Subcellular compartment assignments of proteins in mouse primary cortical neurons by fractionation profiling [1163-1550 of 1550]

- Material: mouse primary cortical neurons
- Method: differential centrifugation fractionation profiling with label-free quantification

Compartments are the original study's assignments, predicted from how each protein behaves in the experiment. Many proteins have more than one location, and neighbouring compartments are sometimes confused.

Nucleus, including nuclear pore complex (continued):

| symbol | accession | name |
| --- | --- | --- |
| Pum3 | Q8BKS9 | Pumilio homolog 3 |
| Pwp2 | Q8BU03 | Periodic tryptophan protein 2 homolog |
| Qser1 | A0A338P6K9 | Glutamine and serine-rich protein 1 |
| Rad21 | Q61550 | Double-strand-break repair protein rad21 homolog |
| Rad50 | P70388 | DNA repair protein RAD50 |
| Ranbp2 | Q9ERU9 | E3 SUMO-protein ligase RanBP2 |
| Rangap1 | P46061 | Ran GTPase-activating protein 1 |
| Rbbp4 | Q60972 | Histone-binding protein RBBP4 |
| Rbbp5 | Q8BX09 | Retinoblastoma-binding protein 5 |
| Rbbp7 | Q60973 | Histone-binding protein RBBP7 |
| Rbm12b1 | Q80YR9 | RNA-binding protein 12B-A |
| Rbm45 | Q8BHN5 | RNA-binding protein 45 |
| Rbpj | P31266 | Recombining binding protein suppressor of hairless |
| Rcc1 | Q8VE37 | Regulator of chromosome condensation |
| Rif1 | Q6PR54 | Telomere-associated protein RIF1 |
| Rnf2 | Q9CQJ4 | E3 ubiquitin-protein ligase RING2 |
| Rpl7l1 | Q9D8M4 | Large ribosomal subunit protein uL30-like 1 |
| Rprd2 | Q6NXI6 | Regulation of nuclear pre-mRNA domain-containing protein 2 |
| Rrp12 | Q6P5B0 | RRP12-like protein |
| Rrp9 | Q91WM3 | U3 small nucleolar RNA-interacting protein 2 |
| Rrs1 | Q9CYH6 | Ribosome biogenesis regulatory protein homolog |
| Rsf1 | E9PWW9 | Remodeling and spacing factor 1 |
| Safb2 | Q80YR5 | Scaffold attachment factor B2 |
| Satb2 | Q8VI24 | DNA-binding protein SATB2 |
| Scaf11 | E9PZM7 | SR-related CTD-associated factor 11 |
| Scaf4 | Q7TSH6 | SR-related and CTD-associated factor 4 |
| Setd2 | E9Q5F9 | Histone-lysine N-methyltransferase SETD2 |
| Sfswap | Q3USH5 | Splicing factor, suppressor of white-apricot homolog |
| Sin3a | Q60520 | Paired amphipathic helix protein Sin3a |
| Sltm | Q8CH25 | SAFB-like transcription modulator |
| Smarca4 | Q3TKT4 | SWI/SNF-related matrix-associated actin-dependent regulator of chromatin subfamily A member 4 |
| Smarca5 | Q91ZW3 | SWI/SNF-related matrix-associated actin-dependent regulator of chromatin subfamily A member 5 |
| Smarcb1 | Q9Z0H3 | SWI/SNF-related matrix-associated actin-dependent regulator of chromatin subfamily B member 1 |
| Smarcc1 | P97496 | SWI/SNF complex subunit SMARCC1 |
| Smarcc2 | Q6PDG5 | SWI/SNF complex subunit SMARCC2 |
| Smarcd1 | Q61466 | SWI/SNF-related matrix-associated actin-dependent regulator of chromatin subfamily D member 1 |
| Smarcd3 | Q6P9Z1 | SWI/SNF-related matrix-associated actin-dependent regulator of chromatin subfamily D member 3 |
| Smarce1 | O54941 | SWI/SNF-related matrix-associated actin-dependent regulator of chromatin subfamily E member 1 |
| Smc5 | Q8CG46 | Structural maintenance of chromosomes protein 5 |
| Smc6 | Q924W5 | Structural maintenance of chromosomes protein 6 |
| Smchd1 | Q6P5D8 | Structural maintenance of chromosomes flexible hinge domain-containing protein 1 |
| Son | Q9QX47 | Protein SON |
| Spen | Q62504 | Msx2-interacting protein |
| Spin1 | Q61142 | Spindlin-1 |
| Srbd1 | Q497V5 | S1 RNA-binding domain-containing protein 1 |
| Ssrp1 | Q08943 | FACT complex subunit SSRP1 |
| Stag1 | Q9D3E6 | Cohesin subunit SA-1 |
| Stag2 | O35638 | Cohesin subunit SA-2 |
| Sugp1 | Q8CH02 | SURP and G-patch domain-containing protein 1 |
| Sumo1 | P63166 | Small ubiquitin-related modifier 1 |
| Sun2 | Q8BJS4 | SUN domain-containing protein 2 |
| Supt6h | Q62383 | Transcription elongation factor SPT6 |
| Suz12 | Q80U70 | Polycomb protein Suz12 |
| Taf15 | Q8BQ46 | TAF15 RNA polymerase II, TATA box binding protein (TBP)-associated factor |
| Tcf12 | Q61286 | Transcription factor 12 |
| Tcf4 | Q60722 | Transcription factor 4 |
| Tcof1 | O08784 | Treacle protein |
| Terf2ip | Q91VL8 | Telomeric repeat-binding factor 2-interacting protein 1 |
| Tmpo | Q61033 | Lamina-associated polypeptide 2, isoforms alpha/zeta |
| Top1 | Q04750 | DNA topoisomerase 1 |
| Top2a | Q01320 | DNA topoisomerase 2-alpha |
| Top2b | Q64511 | DNA topoisomerase 2-beta |
| Tp53bp1 | P70399 | TP53-binding protein 1 |
| Tpr | F6ZDS4 | Nucleoprotein TPR |
| Tpx2 | A2APB8 | Targeting protein for Xklp2 |
| Trrap | E9PWT1 | Transformation/transcription domain-associated protein |
| Ubqln4 | Q99NB8 | Ubiquilin-4 |
| Uhrf1 | Q8VDF2 | E3 ubiquitin-protein ligase UHRF1 |
| Utp15 | Q8C7V3 | U3 small nucleolar RNA-associated protein 15 homolog |
| Utp18 | Q5SSI6 | U3 small nucleolar RNA-associated protein 18 homolog |
| Utp20 | Q5XG71 | Small subunit processome component 20 homolog |
| Vezf1 | Q5SXC4 | Vascular endothelial zinc finger 1 |
| Vrk1 | Q80X41 | Serine/threonine-protein kinase VRK1 |
| Wdr3 | Q8BHB4 | WD repeat-containing protein 3 |
| Wdr36 | Q3TAQ9 | WD repeat domain 36 |
| Wdr43 | Q6ZQL4 | WD repeat-containing protein 43 |
| Wdr5 | P61965 | WD repeat-containing protein 5 |
| Wiz | F6ZBR8 | Widely-interspaced zinc finger motifs |
| Wtap | Q9ER69 | Pre-mRNA-splicing regulator WTAP |
| Xrcc1 | Q60596 | DNA repair protein XRCC1 |
| Ylpm1 | Q9R0I7 | YLP motif-containing protein 1 |
| Zc3h13 | E9Q784 | Zinc finger CCCH domain-containing protein 13 |
| Zeb2 | Q9R0G7 | Zinc finger E-box-binding homeobox 2 |
| Zfp37 | P17141 | Zinc finger protein 37 |
| Zmym2 | Q9CU65 | Zinc finger MYM-type protein 2 |
| Zmym4 | A2A791 | Zinc finger MYM-type protein 4 |
| Zmynd8 | A2A484 | Zinc finger, MYND-type containing 8 |
| Znf219 | Q6IQX8 | Zinc finger protein 219 |
| Znf280c | Q6P3Y5 | Zinc finger protein 280C |
| Znf462 | B1AWL2 | Zinc finger protein 462 |
| Znf512 | Q69Z99 | Zinc finger protein 512 |
| Znf532 | Q6NXK2 | Zinc finger protein 532 |
| Znf609 | Q8BZ47 | Zinc finger protein 609 |
| Znf638 | Q61464 | Zinc finger protein 638 |
| Zscan21 | Q07231 | Zinc finger and SCAN domain-containing protein 21 |

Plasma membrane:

| gene | accession | protein name | note |
| --- | --- | --- | --- |
| Abcg2 | Q7TMS5 | Broad substrate specificity ATP-binding cassette transporter ABCG2 |  |
| Ablim1 | Q8K4G5 | Actin-binding LIM protein 1 | annotated in UniProt as cytoplasm and cytoskeleton |
| Acta1/Actc1/Acta2/… | P68134 | Actin, alpha skeletal muscle | annotated in UniProt as cytoplasm and cytoskeleton |
| Adam10 | O35598 | Disintegrin and metalloproteinase domain-containing protein 10 |  |
| Adgrb3 | Q80ZF8 | Adhesion G protein-coupled receptor B3 |  |
| Adgrl1 | Q80TR1 | Adhesion G protein-coupled receptor L1 |  |
| Adgrl2 | Q8JZZ7 | Adhesion G protein-coupled receptor L2 |  |
| Agap3 | Q8VHH5 | Arf-GAP with GTPase, ANK repeat and PH domain-containing protein 3 | annotated in UniProt as cytoplasm |
| Akap5 | D3YVF0 | A-kinase anchor protein 5 |  |
| Akr1b1 | P45376 | Aldo-keto reductase family 1 member B1 | annotated in UniProt as cytoplasm |
| Alcam | Q61490 | CD166 antigen |  |
| Alpl | P09242 | Alkaline phosphatase, tissue-nonspecific isozyme |  |
| Ano6 | Q6P9J9 | Anoctamin-6 |  |
| Anxa5 | P48036 | Annexin A5 |  |
| Anxa6 | P14824 | Annexin A6 | annotated in UniProt as cytoplasm and melanosome |
| Ap2a1 | P17426 | AP-2 complex subunit alpha-1 |  |
| Ap2a2 | P17427 | AP-2 complex subunit alpha-2 |  |
| Ap2b1 | Q9DBG3 | AP-2 complex subunit beta |  |
| Ap2m1 | P84091 | AP-2 complex subunit mu |  |
| Apeh | Q8R146 | Acylamino-acid-releasing enzyme | annotated in UniProt as cytoplasm |
| Aplp2 | Q06335 | Amyloid beta precursor like protein 2 |  |
| Arhgap32 | Q811P8 | Rho GTPase-activating protein 32 | annotated in UniProt as postsynaptic density and cell projection |
| Arhgap33 | Q80YF9 | Rho GTPase-activating protein 33 |  |
| Arhgap39 | P59281 | Rho GTPase-activating protein 39 | annotated in UniProt as nucleus |
| Arvcf | P98203 | Splicing regulator ARVCF |  |
| Atp11c | Q9QZW0 | Phospholipid-transporting ATPase 11C |  |
| Atp1a1 | Q8VDN2 | Sodium/potassium-transporting ATPase subunit alpha-1 |  |
| Atp1a2 | Q6PIE5 | Sodium/potassium-transporting ATPase subunit alpha-2 |  |
| Atp1a3 | Q6PIC6 | Sodium/potassium-transporting ATPase subunit alpha-3 |  |
| Atp1b1 | P14094 | Sodium/potassium-transporting ATPase subunit beta-1 |  |
| Atp1b2 | P14231 | Sodium/potassium-transporting ATPase subunit beta-2 |  |
| Atp1b3 | P97370 | Sodium/potassium-transporting ATPase subunit beta-3 |  |
| Atp2b1 | G5E829 | Plasma membrane calcium-transporting ATPase 1 |  |
| Atp2b2 | Q9R0K7 | Plasma membrane calcium-transporting ATPase 2 |  |
| Atp2c1 | Q80XR2 | Calcium-transporting ATPase type 2C member 1 | annotated in UniProt as Golgi |
| Atp6v1h | Q8BVE3 | V-type proton ATPase subunit H | annotated in UniProt as cytoplasmic vesicle and clathrin-coated vesicle membrane |
| Basp1 | Q91XV3 | Brain acid soluble protein 1 |  |
| Bltp1 | A2AAE1 | Bridge-like lipid transfer protein family member 1 |  |
| Bmpr2 | O35607 | Bone morphogenetic protein receptor type-2 |  |
| Bsg | P18572 | Basigin |  |
| C2cd5 | Q7TPS5 | C2 domain-containing protein 5 |  |
| Cadm1 | Q8R5M8 | Cell adhesion molecule 1 |  |
| Cadm2 | Q8BLQ9 | Cell adhesion molecule 2 |  |
| Cadm3 | Q99N28 | Cell adhesion molecule 3 |  |
| Cadm4 | Q8R464 | Cell adhesion molecule 4 |  |
| Camkv | Q3UHL1 | CaM kinase-like vesicle-associated protein |  |
| Cd200 | O54901 | OX-2 membrane glycoprotein |  |
| Cd276 | Q8VE98 | CD276 antigen |  |
| Cd99l2 | Q8BIF0 | CD99 antigen-like protein 2 |  |
| Cdc42 | P60766 | Cell division control protein 42 homolog |  |
| Cdc42bpa | Q3UU96 | Serine/threonine-protein kinase MRCK alpha | annotated in UniProt as cytoplasm and cell projection |
| Cdh13 | Q9WTR5 | Cadherin-13 |  |
| Cdh2 | P15116 | Cadherin-2 |  |
| Celsr1 | O35161 | Cadherin EGF LAG seven-pass G-type receptor 1 |  |
| Celsr2 | Q9R0M0 | Cadherin EGF LAG seven-pass G-type receptor 2 |  |
| Cemip2 | Q5FWI3 | Cell surface hyaluronidase |  |
| Clmp | Q8R373 | CXADR-like membrane protein |  |
| Clta | B1AWE0 | Clathrin light chain |  |
| Cltc | Q68FD5 | Clathrin heavy chain 1 | annotated in UniProt as cytoplasmic vesicle membrane and membrane |
| Cndp2 | Q9D1A2 | Cytosolic non-specific dipeptidase | annotated in UniProt as cytoplasm |
| Cnnm3 | Q32NY4 | Metal transporter CNNM3 |  |
| Cntn2 | Q61330 | Contactin-2 |  |
| Commd7 | Q8BG94 | COMM domain-containing protein 7 | annotated in UniProt as cytoplasmic vesicle |
| Ctnna1 | P26231 | Catenin alpha-1 |  |
| Ctnna2 | Q61301 | Catenin alpha-2 |  |
| Ctnnb1 | Q02248 | Catenin beta-1 |  |
| Ctnnd1 | P30999 | Catenin delta-1 |  |
| Ctnnd2 | O35927 | Catenin delta-2 |  |
| Cxadr | P97792 | Coxsackievirus and adenovirus receptor homolog |  |
| Daam1 | Q8BPM0 | Disheveled-associated activator of morphogenesis 1 | annotated in UniProt as cytoplasm and cytoskeleton |
| Dag1 | Q62165 | Dystroglycan 1 |  |
| Dcun1d3 | Q8K0V2 | DCN1-like protein 3 |  |
| Ddah1 | Q9CWS0 | N(G),N(G)-dimethylarginine dimethylaminohydrolase 1 |  |
| Ddah2 | Q99LD8 | Putative hydrolase DDAH2 | annotated in UniProt as cytoplasm and mitochondrion |
| Ddr1 | Q03146 | Epithelial discoidin domain-containing receptor 1 |  |
| Dennd11 | Q3UHG7 | DENN domain-containing protein 11 |  |
| Dip2c | B2RQ71 | Dip2c protein |  |
| Dlg1 | Q811D0 | Disks large homolog 1 |  |
| Dlg4 | Q62108 | Disks large homolog 4 |  |
| Dlg5 | E9Q9R9 | Disks large homolog 5 |  |
| Dnm3 | Q8BZ98 | Dynamin-3 | annotated in UniProt as cytoplasm and cytoskeleton |
| Efnb1 | P52795 | Ephrin-B1 |  |
| Efnb2 | P52800 | Ephrin-B2 |  |
| Efr3b | Q6ZQ18 | Protein EFR3 homolog B |  |
| Epb41 | P48193 | Protein 4.1 | annotated in UniProt as nucleus and cytoplasm |
| Epb41l1 | Q9Z2H5 | Band 4.1-like protein 1 | annotated in UniProt as cytoplasm and cytoskeleton |
| Epb41l2 | O70318 | Band 4.1-like protein 2 |  |
| Epb41l5 | Q8BGS1 | Band 4.1-like protein 5 |  |
| Epha3 | P29319 | Ephrin type-A receptor 3 |  |
| Epha4 | Q03137 | Ephrin type-A receptor 4 |  |
| Epha5 | Q60629 | Ephrin type-A receptor 5 |  |
| Ephb1 | Q8CBF3 | Ephrin type-B receptor 1 |  |
| Ephb2 | P54763 | Ephrin type-B receptor 2 |  |
| Epn2 | Q8CHU3 | Epsin-2 | annotated in UniProt as cytoplasm |
| Eps15 | P42567 | Epidermal growth factor receptor substrate 15 |  |
| Eps15l1 | Q60902 | Epidermal growth factor receptor substrate 15-like 1 |  |
| Erbin | Q80TH2 | Erbin |  |
| Esyt2 | Q3TZZ7 | Extended synaptotagmin-2 |  |
| Fam171a2 | A2A699 | Protein FAM171A2 |  |
| Fam234a | Q8C0Z1 | Protein FAM234A |  |
| Farp1 | F8VPU2 | FERM, ARHGEF and pleckstrin domain-containing protein 1 |  |
| Fchsd2 | Q3USJ8 | F-BAR and double SH3 domains protein 2 |  |
| Flot1 | O08917 | Flotillin-1 |  |
| Flot2 | Q60634 | Flotillin-2 |  |
| Flrt3 | Q8BGT1 | Leucine-rich repeat transmembrane protein FLRT3 |  |
| Fmn2 | Q9JL04 | Formin-2 |  |
| Frmd5 | Q6P5H6 | FERM domain-containing protein 5 |  |
| Frs2 | Q8C180 | Fibroblast growth factor receptor substrate 2 |  |
| Fyn | P39688 | Tyrosine-protein kinase Fyn |  |
| Gabra3 | P26049 | Gamma-aminobutyric acid receptor subunit alpha-3 |  |
| Gap43 | P06837 | Neuromodulin |  |
| Gas7 | Q60780 | Growth arrest-specific protein 7 | annotated in UniProt as cytoplasm |
| Glipr2 | Q9CYL5 | Golgi-associated plant pathogenesis-related protein 1 | annotated in UniProt as Golgi |
| Gna11 | P21278 | Guanine nucleotide-binding protein subunit alpha-11 |  |
| Gna13 | P27601 | Guanine nucleotide-binding protein subunit alpha-13 |  |
| Gnai1 | B2RSH2 | Guanine nucleotide-binding protein G(i) subunit alpha-1 |  |
| Gnai2 | P08752 | Guanine nucleotide-binding protein G(i) subunit alpha-2 |  |
| Gnai3 | Q9DC51 | Guanine nucleotide-binding protein G(i) subunit alpha-3 |  |
| Gnaq | P21279 | Guanine nucleotide-binding protein G(q) subunit alpha |  |
| Gnaz | O70443 | Guanine nucleotide-binding protein G(z) subunit alpha |  |
| Gnb1 | P62874 | Guanine nucleotide-binding protein G(I)/G(S)/G(T) subunit beta-1 |  |
| Gnb2 | P62880 | Guanine nucleotide-binding protein G(I)/G(S)/G(T) subunit beta-2 |  |
| Gng12 | Q9DAS9 | Guanine nucleotide-binding protein G(I)/G(S)/G(O) subunit gamma-12 |  |
| Gng2 | P63213 | Guanine nucleotide-binding protein G(I)/G(S)/G(O) subunit gamma-2 |  |
| Gng5 | Q80SZ7 | Guanine nucleotide-binding protein G(I)/G(S)/G(O) subunit gamma-5 |  |
| Gng7 | Q61016 | Guanine nucleotide-binding protein G(I)/G(S)/G(O) subunit gamma-7 |  |
| Golga7 | Q91W53 | Golgin subfamily A member 7 | annotated in UniProt as Golgi |
| Got1 | P05201 | Aspartate aminotransferase, cytoplasmic | annotated in UniProt as cytoplasm |
| Gpc4 | P51655 | Glypican-4 |  |
| Gpd1l | Q3ULJ0 | Glycerol-3-phosphate dehydrogenase 1-like protein | annotated in UniProt as cytoplasm |
| Gpm6a | P35802 | Neuronal membrane glycoprotein M6-a |  |
| Gpm6b | P35803 | Neuronal membrane glycoprotein M6-b |  |
| Gprin1 | Q3UNH4 | G protein-regulated inducer of neurite outgrowth 1 |  |
| Grik2 | P39087 | Glutamate receptor ionotropic, kainate 2 |  |
| Grtp1 | Q9D3N8 | Growth hormone-regulated TBC protein 1 |  |
| Hip1 | Q8VD75 | Huntingtin-interacting protein 1 | annotated in UniProt as cytoplasm and nucleus |
| Hras | Q61411 | GTPase HRas |  |
| Igf1r | Q60751 | Insulin-like growth factor 1 receptor |  |
| Igsf3 | Q6ZQA6 | Immunoglobulin superfamily member 3 |  |
| Igsf8 | Q8R366 | Immunoglobulin superfamily member 8 |  |
| Insr | P15208 | Insulin receptor |  |
| Iqgap1 | Q9JKF1 | Ras GTPase-activating-like protein IQGAP1 |  |
| Iqgap2 | Q3UQ44 | Ras GTPase-activating-like protein IQGAP2 |  |
| Itga5 | P11688 | Integrin alpha-5 |  |
| Itga6 | Q61739 | Integrin alpha-6 |  |
| Itgav | P43406 | Integrin alpha-V |  |
| Itgb1 | P09055 | Integrin beta-1 |  |
| Itgb8 | Q0VBD0 | Integrin beta-8 |  |
| Itsn1 | E9Q0N0 | Intersectin-1 |  |
| Jam3 | Q9D8B7 | Junctional adhesion molecule C |  |
| Kctd12 | Q6WVG3 | BTB/POZ domain-containing protein KCTD12 |  |
| Kiaa1549 | Q68FD9 | UPF0606 protein KIAA1549 |  |
| Kit | P05532 | Mast/stem cell growth factor receptor Kit |  |
| L1cam | P11627 | Neural cell adhesion molecule L1 |  |
| Llgl1 | Q80Y17 | Lethal(2) giant larvae protein homolog 1 | annotated in UniProt as early endosome membrane and Golgi |
| Lrp8 | Q924X6 | Low-density lipoprotein receptor-related protein 8 |  |
| Lrrc4b | P0C192 | Leucine-rich repeat-containing protein 4B |  |
| Lrrc8a | Q80WG5 | Volume-regulated anion channel subunit LRRC8A |  |
| Lrrc8d | Q8BGR2 | Volume-regulated anion channel subunit LRRC8D |  |
| Lta4h | P24527 | Leukotriene A-4 hydrolase | annotated in UniProt as cytoplasm |
| Marcks | P26645 | Myristoylated alanine-rich C-kinase substrate |  |
| Mcam | Q8R2Y2 | Cell surface glycoprotein MUC18 |  |
| Mpdz | Q8VBX6 | Multiple PDZ domain protein |  |
| Mpp2 | Q9WV34 | MAGUK p55 subfamily member 2 | annotated in UniProt as cell projection and dendrite |
| Mpp7 | Q8BVD5 | MAGUK p55 subfamily member 7 |  |
| Mras | O08989 | Ras-related protein M-Ras |  |
| Mrc2 | Q64449 | C-type mannose receptor 2 |  |
| Myo1b | P46735 | Unconventional myosin-Ib |  |
| Ncam1 | A0A0A6YY91 | Neural cell adhesion molecule 1 |  |
| Ncam2 | O35136 | Neural cell adhesion molecule 2 |  |
| Ncstn | P57716 | Nicastrin |  |
| Nectin2 | P32507 | Nectin-2 |  |
| Negr1 | Q80Z24 | Neuronal growth regulator 1 |  |
| Neo1 | P97798 | Neogenin |  |
| Nf2 | P46662 | Merlin |  |
| Nfasc | Q810U3 | Neurofascin |  |
| Niban2 | Q8R1F1 | Protein Niban 2 |  |
| Nlgn3 | Q8BYM5 | Neuroligin-3 |  |
| Nos1 | Q9Z0J4 | Nitric oxide synthase 1 |  |
| Nptn | P97300 | Neuroplastin |  |
| Nrcam | Q810U4 | Neuronal cell adhesion molecule |  |
| Nrp1 | P97333 | Neuropilin-1 |  |
| Nrxn1 | Q9CS84 | Neurexin-1 |  |
| Numb | Q9QZS3 | Protein numb homolog |  |
| Opcml | Q6DFY2 | Opioid binding protein/cell adhesion molecule-like |  |
| P10404 | P10404 | MLV-related proviral Env polyprotein |  |
| Pacsin3 | Q99JB8 | Protein kinase C and casein kinase II substrate protein 3 |  |
| Pag1 | Q3U1F9 | Phosphoprotein associated with glycosphingolipid-enriched microdomains 1 |  |
| Pam | P97467 | Peptidyl-glycine alpha-amidating monooxygenase | annotated in UniProt as cytoplasmic vesicle and secretory vesicle membrane |
| Panx1 | Q9JIP4 | Pannexin-1 |  |
| Pcdhgc3 | Q91XX1 | Protocadherin gamma-C3 |  |
| Pcnx3 | Q8VI59 | Pecanex-like protein 3 |  |
| Pip4p2 | Q9CZX7 | Type 2 phosphatidylinositol 4,5-bisphosphate 4-phosphatase |  |
| Pip5k1c | O70161 | Phosphatidylinositol 4-phosphate 5-kinase type-1 gamma |  |
| Plekho1 | Q9JIY0 | Pleckstrin homology domain-containing family O member 1 |  |
| Plppr3 | Q7TPB0 | Phospholipid phosphatase-related protein type 3 |  |
| Plxna3 | P70208 | Plexin-A3 |  |
| Plxna4 | Q80UG2 | Plexin-A4 |  |
| Plxnb1 | Q8CJH3 | Plexin-B1 |  |
| Plxnb2 | B2RXS4 | Plexin-B2 |  |
| Podxl | Q9R0M4 | Podocalyxin |  |
| Podxl2 | Q8CAE9 | Podocalyxin-like protein 2 |  |
| Prep | Q9QUR6 | Prolyl endopeptidase | annotated in UniProt as cytoplasm |
| Prkce | P16054 | Protein kinase C epsilon type |  |
| Prom1 | O54990 | Prominin-1 |  |
| Prrt2 | E9PUL5 | Proline-rich transmembrane protein 2 |  |
| Psd3 | Q2PFD7 | PH and SEC7 domain-containing protein 3 |  |
| Psen1 | P49769 | Presenilin-1 |  |
| Ptgfrn | Q9WV91 | Prostaglandin F2 receptor negative regulator | annotated in UniProt as endoplasmic reticulum and Golgi |
| Ptk7 | Q8BKG3 | Inactive tyrosine-protein kinase 7 |  |
| Ptpra | P18052 | Receptor-type tyrosine-protein phosphatase alpha |  |
| Ptprd | Q64487 | Receptor-type tyrosine-protein phosphatase delta |  |
| Ptprf | A2A8L5 | Receptor-type tyrosine-protein phosphatase F |  |
| Ptprs | B0V2N1 | Receptor-type tyrosine-protein phosphatase S |  |
| Rab11b | P46638 | Ras-related protein Rab-11B | annotated in UniProt as recycling endosome membrane and cytoplasmic vesicle |
| Rab23 | P35288 | Ras-related protein Rab-23 |  |
| Rab33a | P97950 | Ras-related protein Rab-33A |  |
| Rab35 | Q6PHN9 | Ras-related protein Rab-35 |  |
| Rab3d | P35276 | Ras-related protein Rab-3D |  |
| Rab8b | P61028 | Ras-related protein Rab-8B |  |
| Rac1 | P63001 | Ras-related C3 botulinum toxin substrate 1 |  |
| Rala | P63321 | Ras-related protein Ral-A |  |
| Ralb | Q9JIW9 | Ras-related protein Ral-B |  |
| Rap1b | Q99JI6 | Ras-related protein Rap-1b |  |
| Rap2a | Q80ZJ1 | Ras-related protein Rap-2a | annotated in UniProt as midbody and cell projection |
| Rap2b | P61226 | Ras-related protein Rap-2b | annotated in UniProt as recycling endosome membrane |
| Rap2c | Q8BU31 | Ras-related protein Rap-2c | annotated in UniProt as cytoplasm and recycling endosome membrane |
| Reps1 | O54916 | RalBP1-associated Eps domain-containing protein 1 |  |
| Rgs12 | Q8CGE9 | Regulator of G-protein signaling 12 | annotated in UniProt as nucleus and cytoplasm |
| Rhob | P62746 | Rho-related GTP-binding protein RhoB |  |
| Rhog | P84096 | Rho-related GTP-binding protein RhoG |  |
| Robo2 | Q7TPD3 | Roundabout homolog 2 |  |
| Rock1 | P70335 | Rho-associated protein kinase 1 |  |
| Ror2 | Q9Z138 | Tyrosine-protein kinase transmembrane receptor ROR2 |  |
| Rp2 | Q9EPK2 | Protein XRP2 |  |
| Rras2 | P62071 | Ras-related protein R-Ras2 |  |
| Rspry1 | Q8BVR6 | RING finger and SPRY domain-containing protein 1 |  |
| Scrn1 | Q9CZC8 | Secernin-1 | annotated in UniProt as cytoplasm |
| Sema4c | Q64151 | Semaphorin-4C | annotated in UniProt as postsynaptic density membrane and cytoplasmic vesicle |
| Sema4d | O09126 | Semaphorin-4D |  |
| Sh3bp4 | Q921I6 | SH3 domain-binding protein 4 |  |
| Sirpa | P97797 | Tyrosine-protein phosphatase non-receptor type substrate 1 |  |
| Slc12a2 | P55012 | Solute carrier family 12 member 2 |  |
| Slc12a7 | Q9WVL3 | Solute carrier family 12 member 7 |  |
| Slc16a1 | P53986 | Monocarboxylate transporter 1 |  |
| Slc1a4 | O35874 | Neutral amino acid transporter A |  |
| Slc20a2 | Q80UP8 | Sodium-dependent phosphate transporter 2 |  |
| Slc30a1 | Q60738 | Proton-coupled zinc antiporter SLC30A1 |  |
| Slc30a10 | Q3UVU3 | Calcium/manganese antiporter SLC30A10 |  |
| Slc38a2 | Q8CFE6 | Sodium-coupled neutral amino acid symporter 2 |  |
| Slc39a10 | Q6P5F6 | Zinc transporter ZIP10 |  |
| Slc39a6 | Q8C145 | Zinc transporter ZIP6 |  |
| Slc3a2 | P10852 | Amino acid transporter heavy chain SLC3A2 |  |
| Slc4a7 | Q8BTY2 | Sodium bicarbonate cotransporter 3 |  |
| Slc7a1 | Q09143 | High affinity cationic amino acid transporter 1 |  |
| Slc7a5 | Q9Z127 | Large neutral amino acids transporter small subunit 1 |  |
| Slc7a6 | Q8BGK6 | Y+L amino acid transporter 2 |  |
| Slc8a1 | P70414 | Sodium/calcium exchanger 1 |  |
| Smpd3 | Q9JJY3 | Sphingomyelin phosphodiesterase 3 |  |
| Snap23 | O09044 | Synaptosomal-associated protein 23 |  |
| Snx27 | Q3UHD6 | Sorting nexin-27 | annotated in UniProt as early endosome membrane and cytoplasm |
| Specc1 | Q5SXY1 | Cytospin-B | annotated in UniProt as nucleus and membrane |
| Sppl2a | Q9JJF9 | Signal peptide peptidase-like 2A | annotated in UniProt as late endosome membrane and lysosome |
| Src | P05480 | Proto-oncogene tyrosine-protein kinase Src |  |
| Srcin1 | Q9QWI6 | SRC kinase signaling inhibitor 1 | annotated in UniProt as cytoplasm and cytoskeleton |
| Sstr2 | P30875 | Somatostatin receptor type 2 |  |
| Stard3 | Q61542 | StAR-related lipid transfer protein 3 | annotated in UniProt as late endosome membrane |
| Stx1b | P61264 | Syntaxin-1B |  |
| Stx7 | O70439 | Syntaxin-7 | annotated in UniProt as early endosome membrane |
| Stxbp3 | Q60770 | Syntaxin-binding protein 3 |  |
| Tanc2 | A2A690 | Protein TANC2 | annotated in UniProt as cell projection and dendritic spine |
| Tax1bp3 | Q9DBG9 | Tax1-binding protein 3 |  |
| Tbc1d10b | Q8BHL3 | TBC1 domain family member 10B | annotated in UniProt as cytoplasm |
| Tln1 | P26039 | Talin-1 |  |
| Tmeff1 | Q6PFE7 | Tomoregulin-1 |  |
| Tmem237 | Q3V0J1 | Transmembrane protein 237 |  |
| Tmem30a | Q8VEK0 | Cell cycle control protein 50A |  |
| Tmsb10 | Q6ZWY8 | Thymosin beta-10 | annotated in UniProt as cytoplasm and cytoskeleton |
| Tspan14 | Q8QZY6 | Tetraspanin-14 |  |
| Tspan6 | O70401 | Tetraspanin-6 |  |
| Ttc7b | E9Q6P5 | Tetratricopeptide repeat protein 7B |  |
| Uaca | Q8CGB3 | Uveal autoantigen with coiled-coil domains and ankyrin repeats | annotated in UniProt as nucleus and cytoplasm |
| Ubtd2 | Q6PGH0 | Ubiquitin domain-containing protein 2 | annotated in UniProt as cytoplasm |
| Ubxn6 | Q99PL6 | UBX domain-containing protein 6 | annotated in UniProt as cytoplasm and cytosol |
| Vamp4 | O70480 | Vesicle-associated membrane protein 4 | annotated in UniProt as Golgi |
| Vangl2 | Q91ZD4 | Vang-like protein 2 |  |
| Vcam1 | P29533 | Vascular cell adhesion protein 1 |  |
| Vldlr | P98156 | Very low-density lipoprotein receptor |  |
| Vps29 | Q9QZ88 | Vacuolar protein sorting-associated protein 29 | annotated in UniProt as cytoplasm and membrane |
| Vps35 | Q9EQH3 | Vacuolar protein sorting-associated protein 35 | annotated in UniProt as cytoplasm and membrane |
| Washc4 | Q3UMB9 | WASH complex subunit 4 | annotated in UniProt as early endosome |
| Xpr1 | Q9Z0U0 | Solute carrier family 53 member 1 |  |
| Yes1 | Q04736 | Tyrosine-protein kinase Yes |  |